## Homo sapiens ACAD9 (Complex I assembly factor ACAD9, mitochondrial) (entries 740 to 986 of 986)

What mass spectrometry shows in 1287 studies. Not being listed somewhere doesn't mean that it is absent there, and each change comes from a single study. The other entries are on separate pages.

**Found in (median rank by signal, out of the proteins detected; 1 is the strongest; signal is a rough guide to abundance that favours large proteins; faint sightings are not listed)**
• bone marrow mesenchymal progenitor cells | rank 2300 of 3500 (1 study)
• bronchoalveolar lavage fluid | rank 2600 of 4600 (1 study)
• LUHMES cells | rank 2700 of 4700 (2 studies, 2400 to 2900)
• trophectoderm-like cells | rank 3600 of 8600 (1 study)
• glioblastoma tumor | rank 2200 of 3100 (1 study)
• EGI-1 cells | rank 3000 of 5800 (1 study)
• subcutaneous adipose tissue | rank 2500 of 3900 (3 studies, 1200 to 2600)
• coronary artery smooth muscle cells | rank 2400 of 3600 (2 studies, 2300 to 2500)
• femoral artery | rank 2400 of 3600 (1 study)
• oral squamous cell carcinoma | rank 2800 of 4600 (1 study)
• brain organoids (Homo sapiens with Oropouche virus) | rank 3000 of 5200 (1 study)
• temporal lobe | rank 2600 of 3800 (1 study)
• tonsil | rank 3000 of 5000 (1 study)
• telencephalic organoids | rank 3500 of 5900 (1 study)
• H9 embryonic stem cells | rank 3100 of 4600 (1 study)
• AC16 cells (Homo sapiens with Severe acute respiratory syndrome coronavirus 2) | rank 3000 of 4400 (1 study)
• Flp-In 293 cells | rank 4400 of 7700 (1 study)

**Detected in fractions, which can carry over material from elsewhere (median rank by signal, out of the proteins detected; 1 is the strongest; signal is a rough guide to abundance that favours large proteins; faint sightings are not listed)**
• HCT116 cells, mitochondria | rank 160 of 1900 (2 studies, 140 to 170)
• pancreatic cancer cell lines, nucleus | rank 220 of 2800 (1 study)
• SH-SY5Y cells, mitochondria | rank 250 of 3000 (1 study)
• U2OS cells, mitochondrial membranes | rank 280 of 3600 (1 study)
• K562 cells, mitochondria | rank 270 of 3100 (1 study)
• U2OS cells, mitochondria | rank 220 of 2100 (1 study)
• MOLM-13 cells, mitochondria | rank 250 of 2100 (1 study)
• HAP1 cells, mitochondria | rank 290 of 2700 (1 study)
• HEK293 cells, mitochondria | rank 320 of 3100 (6 studies, 200 to 1100)
• MCF7 cells, membrane and organelle fraction | rank 240 of 1800 (1 study)
• HT-1197 cells, amyloid fraction | rank 230 of 1500 (1 study)
• HepG2 cells, mitochondria | rank 250 of 1700 (1 study)
• hippocampus, RIPA buffer extract | rank 400 of 4200 (1 study)
• HEK293F cells, microsomes | rank 400 of 3500 (1 study)
• brain, sarkosyl-insoluble fraction | rank 340 of 2500 (1 study)
• HEK293T cells, mitochondria | rank 360 of 2800 (3 studies, 260 to 380)
• PC-3 cells, membranes | rank 490 of 4600 (1 study)
• RT4 cells, amyloid fraction | rank 270 of 1300 (1 study)
• fibroblasts, organelles | rank 630 of 6700 (1 study)
• umbilical vein endothelial cells, mitochondria | rank 420 of 2900 (1 study)
• fibroblasts, mitochondria | rank 380 of 2300 (1 study)
• MIA PaCa-2 cells, membranes | rank 380 of 2300 (1 study)
• fibroblasts, organelles (Homo sapiens with Murine respirovirus) | rank 660 of 6700 (1 study)
• cerebral cortex, synaptoneurosomes | rank 620 of 5400 (1 study)
• retinal pigment epithelium, mitochondria-enriched fraction | rank 540 of 4100 (1 study)
• HCT116 cells, nucleus | rank 600 of 4700 (1 study)
• LAPC-4 cells, extracellular vesicles | rank 670 of 5600 (1 study)
• U2OS cells, mitochondria-enriched membranes | rank 560 of 3900 (1 study)
• kidney organoids, cellular fraction | rank 580 of 4100 (1 study)
• skin, amyloid fibril extract | rank 400 of 1900 (1 study)
• MM.1S cells, cell surface | rank 520 of 2900 (1 study)
• induced pluripotent stem cells, mitochondria-enriched membranes | rank 550 of 3300 (1 study)
• glioblastoma cells, mitochondria-associated membranes | rank 850 of 7500 (1 study)
• SK-N-BE(2)-C cells, plasma membrane | rank 700 of 4900 (1 study)
• pancreatic cancer cell lines, cell surface | rank 620 of 3600 (1 study)
• metastatic melanoma tissue, extracellular vesicles | rank 820 of 6000 (1 study)
• NCI-H358 cells in decellularized lung scaffold, extracellular matrix extract (Homo sapiens with Rattus norvegicus) | rank 580 of 3000 (1 study)
• HCT116 cells, membranes | rank 520 of 2400 (1 study)
• AMO-1 cells, cell surface | rank 590 of 3000 (2 studies, 540 to 630)
• fibroblasts, nucleus | rank 880 of 6600 (1 study)
• hippocampus, lysis buffer extract | rank 780 of 4300 (1 study)
• brain white matter, myelin | rank 800 of 4600 (1 study)
• fibroblasts, nucleus (Homo sapiens with Murine respirovirus) | rank 970 of 6600 (1 study)
• kidney tubulointerstitium, cellular fraction | rank 530 of 2000 (1 study)
• plasma cells, cell surface | rank 730 of 3500 (1 study)
• liver, low-speed pellet | rank 790 of 3600 (1 study)
• DOK cells, migrasomes | rank 630 of 2300 (1 study)
• NCI-H358 tumoroids, extracellular matrix extract | rank 690 of 2500 (1 study)
• SK-N-AS cells, plasma membrane | rank 910 of 4400 (1 study)
• angular gyrus, Sarkosyl-soluble fraction | rank 890 of 4000 (1 study)
• MDA-MB-231 cells, membranes | rank 920 of 4300 (1 study)
• 16HBE14o- cells, microvesicles | rank 870 of 3800 (1 study)
• HEK293 cells, soluble fraction | rank 930 of 4300 (1 study)
• umbilical vein endothelial cells, mitochondria (Homo sapiens with Acinetobacter baumannii) | rank 720 of 2600 (1 study)
• RPMI 8226 cells, cell surface | rank 840 of 3400 (1 study)
• iPSC-derived cortical neurons, insoluble fraction | rank 830 of 3200 (1 study)
• Huh7 cells, cytoplasm | rank 1100 of 5700 (1 study)
• IMR-90 cells, insoluble fraction | rank 1300 of 7300 (1 study)
• SHEP21N cells, membranes | rank 860 of 3200 (1 study)
• K562 cells, lysosomes | rank 950 of 3700 (1 study)
• HEK293 cells, nucleoplasm | rank 900 of 3400 (1 study)
• virions (Zaire ebolavirus with Homo sapiens) | rank 900 of 3300 (1 study)
• fibroblasts, mitochondria-enriched membranes | rank 870 of 3100 (1 study)
• kidney organoids, extracellular matrix | rank 950 of 3500 (1 study)
• retina, RIPA buffer extract | rank 1100 of 4600 (1 study)
• HEK293T cells, REEP5-positive ER membrane vesicles | rank 1100 of 3700 (1 study)
• IMR-5 cells, plasma membrane | rank 1200 of 4500 (1 study)
• NLF cells, plasma membrane | rank 1200 of 4300 (1 study)
• BEAS-2B cells, cytoplasm | rank 1100 of 3800 (1 study)
• HEK293T cells, microsomes | rank 1400 of 5600 (1 study)
• neuroblastoma xenograft, plasma membrane | rank 1200 of 4300 (1 study)
• RPE1 cells, chromatin | rank 1300 of 4600 (1 study)
• MDA-MB-231 cells, nucleus | rank 1400 of 4600 (1 study)
• foreskin fibroblasts, cytoplasm | rank 1600 of 5900 (1 study)
• angular gyrus, sarkosyl-insoluble fraction | rank 1900 of 7500 (1 study)
• cerebral cortex, microvessels | rank 1800 of 6100 (1 study)
• engineered vascular tissue, ECM-enriched extract (guanidine) | rank 2100 of 7800 (1 study)
• engineered vascular tissue, soluble extract | rank 2200 of 8100 (1 study)

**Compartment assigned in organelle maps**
• mitochondrion | U2OS cells, NCI-H1975 cells, NCI-H2009 cells, NCI-H727 cells, Flp-In 293 cells, MRC-5 cells, fibroblasts, HFFF2 cells, liver, HEK293 cells, SGBS adipocytes, THP-1 cells, iNeurons, iPSC-CMs, CFBE41o- cells, A549 cells

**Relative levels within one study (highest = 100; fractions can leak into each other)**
• thyroid cancer cells 100, biliary tract cancer cell lines 85, upper aerodigestive tract cancer cell lines 80, pancreas cancer cell lines 79, down to autonomic ganglia cancer cell lines 37
• PC-3 cells 100, RERF-LC-KJ cells 24, ABC-1 cells 20
• HCC2157 cells 100, SUM185PE cells 72, HCC1937 cells 58, HCC1599 cells 52, down to MDA-MB-468 cells 43
• foreskin fibroblasts 100, embryoid bodies 61, induced pluripotent stem cells 49
• RKO cells 100, HT-29 cells 91, induced pluripotent stem cells 44
• THP-1 cells 100, PL-21 cells 76, ML-2 cells 69, PLB-985 cells 69, down to UT-7 cells 26
• CAL-33 cells 100, Jurkat cells 85, SK-N-AS cells 51, HEK293T cells 43
• adipocytes 100, stromal vascular fraction 49, white adipose tissue 48
• SNU-387 cells 100, Hep3B cells 81, Huh7 cells 81, HuH-1 cells 75, down to HLE cells 32
• MCF7 cells 100, A431 cells 84, BLM cells 76, Jurkat cells 66, down to K562 cells 32
• MIA PaCa-2 cells 100, PANC-1 cells 84, SW1990 cells 59, HPAC cells 56, down to AsPC-1 cells 19
• SNU-387 cells 100, Huh7 cells 82, Hep3B cells 82, HuH-1 cells 77, down to HLE cells 33
• KURAMOCHI cells 100, OVSAHO cells 93, CaOV3 cells 88, NIH:OVCAR-3 cells 86, down to JHOC-5 cells 41
• NOMO-1 cells 100, MOLM-16 cells 54, K562 cells 42
• MCF10A cells 100, BT-549 cells 71, MDA-MB-231 cells 49
• fractions of MDA-MB-231 cells: motile vesicles 100, blebbisomes 55, large extracellular vesicles 33, small extracellular vesicles 3

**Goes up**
• ARDS vs healthy control [sorted CD14++CD16- classical blood monocytes of adults]: 2.4-fold (n=4)
• adipogenic differentiation (14 days) vs undifferentiated [human bone marrow-derived mesenchymal stromal cells expanded in culture]: 2.1-fold (n=5)
• cortical organoids (IDMA medium) vs undifferentiated iPSCs [10-week cortical organoids differentiated from human induced pluripotent stem cells vs human induced pluripotent stem cells (UCLiOO017-A-1 line)]: 5.5-fold (n=3)
• cortical organoids (BrainPhys medium) vs undifferentiated iPSCs [10-week cortical organoids differentiated from human induced pluripotent stem cells vs human induced pluripotent stem cells (UCLiOO017-A-1 line)]: 7.2-fold (n=3)
• conversion into adipocyte-like cells vs non-converted fibroblasts [normal human dermal fibroblasts cultured in vitro]: 2.2-fold (n=6)
• 30 days of differentiation vs undifferentiated stem cells [human neocortex-derived neuroepithelial stem cell cultures]: 1.9-fold (n=3)
• 60 days of differentiation vs undifferentiated stem cells [human neocortex-derived neuroepithelial stem cell cultures]: 2.4-fold (n=3)
• 90 days of differentiation vs undifferentiated stem cells [human neocortex-derived neuroepithelial stem cell cultures]: 2.7-fold (n=3)
• 120 days of differentiation vs undifferentiated stem cells [human neocortex-derived neuroepithelial stem cell cultures]: 2.4-fold (n=2)
• rosiglitazone vs solvent control [adipocytes differentiated in culture from stromal vascular fraction cells of human subcutaneous adipose tissue]: 3-fold (n=7)
• embryoid body differentiation vs undifferentiated stem cells [embryoid bodies differentiated from human HS980 embryonic stem cells vs human HS980 embryonic stem cells]: 1.4-fold (n=3)
• 5 µM FRB44 vs untreated [patient-derived GNS166 glioma stem cells cultured as adherent neural stem cell cultures]: 1.8-fold (n=4)
• ADAM12S overexpression vs ZsGreen control [human H1688 small cell lung cancer cells stably expressing ZsGreen]: 1.7-fold (n=3)
• AIFM1 knockout vs wild type [AIFM1 complex size-exclusion fractions (100-200 kDa) of lysates from human HEK293T cells]: 1.8-fold (n=4)
• venetoclax-azacitidine resistant subline vs parental [human HL-60 acute myeloid leukemia cells]: 1.6-fold (n=4)
• narciclasine (24 h) vs DMSO [human HMC3 microglial cells]: 1.6-fold (n=3)
• Torin2 (24 h) vs DMSO [human HMC3 microglial cells]: 1.7-fold (n=3)
• induced hepatocytes vs iPSCs, both control [induced hepatocytes differentiated from human iPSCs in culture vs human induced pluripotent stem cells]: 1.6-fold (n=5)
• Ngn2-induced neurons (18 days) vs hiPSCs [human hiPSC-derived Ngn2-induced neurons vs human hiPSCs]: 2.6-fold (n=2)
• day 2 vs day 0 of neuronal differentiation [H9 human embryonic stem cells differentiating into induced neurons by NGN2 induction]: 1.3-fold (n=2)
• day 4 vs day 0 of neuronal differentiation [H9 human embryonic stem cells differentiating into induced neurons by NGN2 induction]: 1.6-fold (n=2)
• day 6 vs day 0 of neuronal differentiation [H9 human embryonic stem cells differentiating into induced neurons by NGN2 induction]: 1.7-fold (n=2)
• day 8 vs day 0 of neuronal differentiation [H9 human embryonic stem cells differentiating into induced neurons by NGN2 induction]: 1.7-fold (n=2); this study has 3 more such comparisons
• 9 days of differentiation vs undifferentiated iPSCs [human iPSC-derived NGN2-induced glial-free excitatory neurons (igNeurons) differentiated from iPSCs]: 1.6-fold (n=3)
• day 40 neurons vs undifferentiated iPSCs [human iPSC-derived NGN2-induced glial-free excitatory neurons (igNeurons) differentiated from iPSCs]: 2.2-fold (n=3)
• day 7 of neuronal induction vs undifferentiated iPSCs [human iPSC-derived cells carrying doxycycline-inducible NGN2, cultured feeder-free]: 1.8-fold (n=3)
• day 14 of neuronal induction vs undifferentiated iPSCs [human iPSC-derived cells carrying doxycycline-inducible NGN2, cultured feeder-free]: 1.9-fold (n=3)
• day 60 vs day 5 of maturation, wild type [human iPSC-derived cardiomyocytes]: 4.9-fold (n=3)
• day 17 of differentiation vs day 0 [human induced pluripotent stem cells differentiated into keratinocytes in culture]: 2.2-fold (n=5)
• day 7 of neuronal differentiation vs undifferentiated iPSCs [human KOLF2.1J iPSCs differentiated into neurons in culture]: 1.6-fold (n=5)
• day 5 vs day 0 of doxycycline-induced NGN3 differentiation [human NGN3-inducible iPSC-derived neurons (NGN3m line) differentiated in culture]: 2.6-fold (n=3)
• day 5 vs day 3 of doxycycline-induced NGN3 differentiation [human NGN3-inducible iPSC-derived neurons (NGN3m line) differentiated in culture]: 1.7-fold (n=3)
• day 11 of differentiation vs day 0 iPSCs [human Ff-I01 iPSCs differentiated into hepatocyte-like cells in 2D culture]: 1.5-fold (n=3)
• day 13 of differentiation vs day 0 iPSCs [human Ff-I01 iPSCs differentiated into hepatocyte-like cells in 2D culture]: 2.3-fold (n=3)
• day 17 of differentiation vs day 0 iPSCs [human Ff-I01 iPSCs differentiated into hepatocyte-like cells in 2D culture]: 4.2-fold (n=2)
• day 21 of differentiation vs day 0 iPSCs [human Ff-I01 iPSCs differentiated into hepatocyte-like cells in 2D culture]: 2.8-fold (n=3)
• differentiation day 1 (24 h) vs proliferating myoblasts (day -1) [immortalized human KM155C25 skeletal muscle satellite cells]: 1.3-fold (n=3)
• differentiation day 2 (48 h) vs proliferating myoblasts (day -1) [immortalized human KM155C25 skeletal muscle satellite cells]: 1.4-fold (n=3)
• differentiation day 3 (72 h) vs proliferating myoblasts (day -1) [immortalized human KM155C25 skeletal muscle satellite cells]: 1.5-fold (n=3)
• differentiation day 4 (96 h) vs proliferating myoblasts (day -1) [immortalized human KM155C25 skeletal muscle satellite cells]: 1.6-fold (n=3)
• compound T (48 h) vs DMSO [human LNCaP cells]: 1.7-fold (n=3)
• squamous cell carcinoma vs adenocarcinoma [primary non-small cell lung tumours from patients]: 1.7-fold (n=24)
• co-culture with neural progenitor cells vs spheroids alone [human MCF-7 breast cancer cells FACS-sorted from 3D spheroids]: 1.5-fold (n=4)
• radioresistant vs parental (radiosensitive) [human MDA-MB-231 triple-negative breast cancer cells]: 1.6-fold (n=3)
• E14 (1 µM, 18 h) vs DMSO [human MM.1S multiple myeloma cells]: 1.6-fold (n=4)
• day 10 vs day 1 of differentiation, without IGF1 [primary human myotubes differentiated in culture from skeletal muscle myoblasts in serum-free medium]: 2-fold (n=4)
• RMC-7977 (168 h) vs DMSO [human PANC-1 pancreatic cancer cells]: 1.8-fold (n=3)
• day 59 duct-like organoids vs day 13 pancreatic progenitors [pancreatic cells differentiated in vitro from human embryonic stem cell line HUES8]: 1.6-fold (n=3)
• retinoic acid in 10% FBS for 6 days vs undifferentiated [human SH-SY5Y neuroblastoma cells]: 1.8-fold (n=3)
• retinoic acid then retinoic acid plus TPA in 10% FBS for 6 days vs undifferentiated [human SH-SY5Y neuroblastoma cells]: 1.6-fold (n=3)
• retinoic acid then retinoic acid plus TPA in 3% FBS for 6 days vs undifferentiated [human SH-SY5Y neuroblastoma cells]: 1.7-fold (n=3)
• long-term endurance training vs untrained, in men [vastus lateralis skeletal muscle of adult men]: 1.3-fold (n=9)
• FB23-2 (8 µM, 24 h) vs DMSO [patient-derived SU-DIPGXIII diffuse midline glioma cells]: 2-fold (n=3)
• Semliki Forest virus infection vs mock [human THP-1 cells]: 1.6-fold (n=4)
• MVA infection (12 h) vs mock-infected (12 h) [PMA-differentiated human THP-1 macrophages]: 1.5-fold (n=2)
• MVA infection with cytosine arabinoside (12 h) vs mock-infected (12 h) [PMA-differentiated human THP-1 macrophages]: 1.4-fold (n=2)

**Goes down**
• development group (neonates and infants) vs children and adults [brain microvessels isolated from post-mortem human cortex]: 2.8-fold (n=10)
• HNF4A DNA-binding domain deletion vs wild type, at day 9 [hepatic progenitor cells (day 9 of differentiation) derived from human embryonic stem cells]: 1.6-fold (n=4)
• HNF4A DNA-binding domain deletion vs wild type, at day 16 [immature hepatocytes (day 16 of differentiation) derived from human embryonic stem cells]: 2.1-fold (n=4)
• 25 µM mitragynine (24 h) vs DMSO vehicle [human HT-29 colorectal adenocarcinoma cells]: 1.7-fold (n=5)
• 50 µM mitragynine (24 h) vs DMSO vehicle [human HT-29 colorectal adenocarcinoma cells]: 1.6-fold (n=5)
• iPSC 201B7 vs parental dermal fibroblasts [human induced pluripotent stem cells 201B7 vs human dermal fibroblasts HDF1388 in culture]: 2.5-fold (n=3)
• chronic BRAF-inhibitor resistant vs parental, both DMSO-treated [human K029A melanoma cells]: 1.8-fold (n=3)
• MYLIP knockdown vs non-targeting control [lysosomes isolated by Lyso-IP from human K562 CRISPRi cells (total lysosomal extract)]: 1.3-fold (n=3)
• TR-57 (150 nM, 48 h) vs DMSO vehicle [human MDA-MB-231 triple-negative breast cancer cells]: 2.9-fold (n=11)
• MDA-MB-231 triple-negative breast cancer cells vs non-tumorigenic MCF-10A cells [human MDA-MB-231 breast cancer cells vs human MCF-10A breast epithelial cells]: 2-fold (n=9)
• IGF1 supplementation vs none, day 3 of differentiation [primary human myotubes differentiated in culture from skeletal muscle myoblasts in serum-free medium]: 1.9-fold (n=4)
• IGF1 supplementation vs none, day 5 of differentiation [primary human myotubes differentiated in culture from skeletal muscle myoblasts in serum-free medium]: 2.3-fold (n=4)
• IGF1 supplementation vs none, day 7 of differentiation [primary human myotubes differentiated in culture from skeletal muscle myoblasts in serum-free medium]: 2.3-fold (n=4)
• IGF1 supplementation vs none, day 8 of differentiation [primary human myotubes differentiated in culture from skeletal muscle myoblasts in serum-free medium]: 2.8-fold (n=4)
• IGF1 supplementation vs none, day 10 of differentiation [primary human myotubes differentiated in culture from skeletal muscle myoblasts in serum-free medium]: 3-fold (n=4)
• pancreatoblastoma vs normal [formalin-fixed paraffin-embedded pancreas tissue from people]: 2.6-fold (n=9)
• pancreatic ductal adenocarcinoma vs normal [formalin-fixed paraffin-embedded pancreas tissue from people]: 2.5-fold (n=9)
• pancreatoblastoma vs acinar cell carcinoma [formalin-fixed paraffin-embedded pancreas tissue from people]: 2.6-fold (n=10)
• PC3 prostate cancer cells vs benign RWPE-1 cells, both in MEM [human PC3 prostate cancer cells vs human RWPE-1 benign prostate epithelial cells]: 2-fold (n=3)
• 10 µM TBBPA vs DMSO (8 days) [in vitro differentiated human SGBS adipocytes]: 3.6-fold (n=4)
• reconditioning with whole blood vs decellularized [tissue-engineered human veins]: 1.3-fold (n=15)

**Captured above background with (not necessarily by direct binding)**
• FLAG-AK2 pull-down vs empty vector pull-down, both SDA crosslinked in cells [anti-FLAG pull-downs from human 293 cells transfected with FLAG-AK2 vs anti-FLAG pull-downs from human 293 cells transfected with empty vector]: 2.7-fold (n=3)
• TMEM126A-Flag pull-down vs wild-type control, digitonin [anti-FLAG pull-downs from human cultured cells]: 4.8-fold (n=3)
• DHX15 pull-down vs control IgG [immunoprecipitates from cultured human cells carrying a control Renilla sgRNA]: 4.2-fold (n=3)
• NDUFA9 pull-down vs mitochondrial-targeted control, empty vector, DMSO [streptavidin pull-downs of mitochondrial fractions from human cultured cells expressing TurboID (BF) fusions]: 2.5-fold (n=3)
• 2'MOE phosphorothioate SSO pull-down vs beads alone [streptavidin bead pull-downs from lysates of differentiated human KM571 muscle cells]: quantified only in 2'MOE SSO (n=3)
• x-alk-IAA probe with UV vs DMSO vehicle [neutravidin pull-downs of clicked probe-labeled proteins from human epithelial cancer cells]: 2.2-fold (n=4)
• PARP10 pull-down vs control pull-down [His-PARP10 pull-downs from human HCT116 cell lysate]: 2.2-fold (n=4)
• wild-type Sec61b pull-down vs control pull-down [Sec61b pull-downs from human HEK293 cells]: 4.2-fold (n=2)
• wild-type Sec61b pull-down with ER stress-inducing drug vs control pull-down [Sec61b pull-downs from human HEK293 cells]: 4-fold (n=2)
• FLAG-SFXN4 pull-down vs control pull-down [anti-FLAG pull-downs from human HEK293 cells]: 1000-fold (n=3)
• COX4-FLAG pull-down vs untagged control [anti-FLAG pull-downs from human HEK293 cells]: 2.7-fold (n=3)
• MTS-APEX2 labelling pull-down vs negative control [streptavidin pull-downs of biotin-labelled proteins from human HEK293 cells expressing mitochondrial matrix-targeted APEX2]: 27-fold (n=3)
• alkyne probe ABP816 pull-down vs DMSO [streptavidin pull-downs of probe-labelled HEK293 cell lysate]: quantified only in Probe ABP816 (n=3)
• COA1-FLAG pull-down vs parental cells without FLAG, Triton X-100 solubilisation [anti-FLAG pull-downs from human HEK293T cells]: 12-fold (n=3)
• ubiquitin pull-down vs empty beads [Strep-Tactin pull-downs from human HEK293T cell lysate]: 3.5-fold (n=3)
• MCP-MLLx3-HSF1 pull-down vs unfused MCP pull-down [anti-FLAG pull-downs from human HEK293T cells expressing dCas9 and a CXCR4-targeting gRNA]: quantified only in MLLx3-HSF1 (n=4)
• MCP-BEL1-VP16x2 pull-down vs unfused MCP pull-down [anti-FLAG pull-downs from human HEK293T cells expressing dCas9 and a CXCR4-targeting gRNA]: quantified only in BEL1-VP16x2 (n=4)
• MCP-VP16x2-BEL1 pull-down vs unfused MCP pull-down [anti-FLAG pull-downs from human HEK293T cells expressing dCas9 and a CXCR4-targeting gRNA]: quantified only in VP16x2-BEL1 (n=4)
• AFG3L2-His pull-down vs cells without His-tagged bait [anti-His pull-downs from human HEK293T Flp-In T-REx cells after DSP cross-linking and digitonin lysis]: 6.7-fold (n=4)
• AFG3L2 E408Q-His pull-down vs cells without His-tagged bait [anti-His pull-downs from human HEK293T Flp-In T-REx cells after DSP cross-linking and digitonin lysis]: 4.9-fold (n=4)
• EV RNA-tagged pull-down vs control, 3 h co-incubation [RNA-binding protein pull-downs from human Jurkat T cells co-incubated with EVs from RBE cells]: quantified only in EV RNA 3 h (n=3)
• EV RNA-tagged pull-down vs control, 5 h co-incubation [RNA-binding protein pull-downs from human Jurkat T cells co-incubated with EVs from RBE cells]: quantified only in EV RNA 5 h (n=3)
• Flag-UBL3 pull-down vs Flag empty vector [anti-FLAG pull-downs from human MDA-MB-231 cells]: 89-fold (n=3)
• GFP-PRICKLE1 pull-down vs GFP alone [anti-GFP pull-downs from human MDA-MB-231 breast cancer cells stably expressing GFP or GFP-PRICKLE1]: quantified only in GFP-PRICKLE1 (n=2)
• STAT1-TurboID vs TurboID-GFP, both with IFN-α2 for 20 min [streptavidin pull-downs of biotinylated proteins from human MRC-5/hTERT lung fibroblasts expressing TurboID fusions]: quantified only in STAT1 20 min (n=3)
• 1 µM XO44 probe vs no probe (DMSO only) [XO44 probe pull-downs from human MV4-11 cells]: 3.3-fold (n=2)

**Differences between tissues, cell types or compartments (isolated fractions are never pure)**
• embryonal carcinoma cells vs foreskin fibroblasts [Homo sapiens]: 2-fold lower (n=3)
• late vs early endosomes, infected without amphotericin B [Homo sapiens A549 cells]: 1.5-fold higher (n=3)
• primary adipocytes vs stromal vascular fraction [Homo sapiens]: 2-fold higher (n=7)
• density fraction 7 (mitochondria-enriched EVs) vs fraction 4 (endo-lysosomal-enriched EVs) [extracellular vesicles isolated by density gradient from postmortem brain tissue of individuals with Alzheimer's disease]: 4.1-fold higher (n=8)
• density fraction 8 vs fraction 1 [extracellular vesicles isolated by density gradient from postmortem brain tissue of individuals with Alzheimer's disease]: 13-fold higher (n=5)
• immune-enriched vs tumor-enriched cellular neighborhood [archival FFPE triple-negative breast cancer tissue, laser-microdissected cellular neighborhoods]: 1.9-fold lower (n=4)
• membrane/organelle fraction vs cytosol, resting cells [Homo sapiens CD4+ T cells]: 6-fold higher (n=3)
• isolated cerebral vessels vs bulk cortical tissue [cortical brain tissue of healthy adult humans]: 2.9-fold higher (n=4)
• embryonic stem cells vs foreskin fibroblasts [Homo sapiens]: 2-fold lower (n=3)
• fibroblasts vs embryonic stem cells [Homo sapiens]: 3.6-fold higher (n=3)
• fibroblasts vs iPSCs [Homo sapiens]: 2.1-fold higher (n=3)
• foreskin fibroblasts vs HS980 embryonic stem cells [Homo sapiens]: 1.5-fold higher (n=3)
• nuclear vs cytoplasmic fraction, mock-infected [Homo sapiens foreskin fibroblasts]: 2-fold lower (n=3)
• HCT116 vs HCT15 cells, both with BSA vehicle [Homo sapiens]: 1.6-fold lower (n=6)
• microsomes vs cell lysate [human HEK293T cells expressing cleavable epitope-tagged REEP5]: 2.1-fold lower (n=3)
• microsomes vs cell lysate [human HEK293T cells expressing cleavable epitope-tagged SEC61b]: 1.8-fold lower (n=3)
• hepatic stellate cells vs hepatocytes [Homo sapiens]: 2.6-fold lower (n=3)
• HLE cells vs PH5CH hepatocytes [Homo sapiens]: 1.5-fold lower (n=3)
• HT-29 cells vs iPSCs [Homo sapiens]: 2.1-fold higher (n=3)
• HUVECs vs iPSCs [Homo sapiens]: 1.7-fold higher (n=3)
• hiPS cells vs HEK293 cells, both carrying inducible KRAB-dCas9 [Homo sapiens]: 2.1-fold lower (n=3)
• neurites vs somata, wild-type ZNF804A [Homo sapiens iPSC-derived cortical neurons]: 1.8-fold lower (n=5)
• 30,000 g pellet vs 10,000 g pellet [extracellular vesicles from conditioned medium of human Jurkat cells]: 5.5-fold lower (n=3)
• liver sinusoidal endothelial cells vs hepatocytes [Homo sapiens]: 3.1-fold lower (n=3)
• MCF-7 vs HEK293 cells [Homo sapiens]: 3.4-fold higher (n=3)
• MoVes vs small EVs [extracellular vesicles from human MDA-MB-231 breast cancer cells]: 37-fold higher (n=3)
• nucleus vs whole cell input [human neural stem cells]: 1.9-fold lower (n=4)
• nucleus vs cytosol [human neural stem cells]: 1.9-fold lower (n=4)
• RKO cells vs iPSCs [Homo sapiens]: 2.3-fold higher (n=3)

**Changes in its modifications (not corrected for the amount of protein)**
• S185 phosphorylation (Q9H845): additional 10% serum (10 min) vs untreated [human SU-DHL-4 cells]: 7.4-fold lower (n=4)
• S337 phosphorylation (Q9H845): copanlisib (24 h) vs vehicle control (24 h) [human pancreatic ductal adenocarcinoma cells]: 1.8-fold higher (n=3)
• S337 phosphorylation (Q9H845): copanlisib plus subasumstat (24 h) vs vehicle control (24 h) [human pancreatic ductal adenocarcinoma cells]: 2-fold higher (n=3)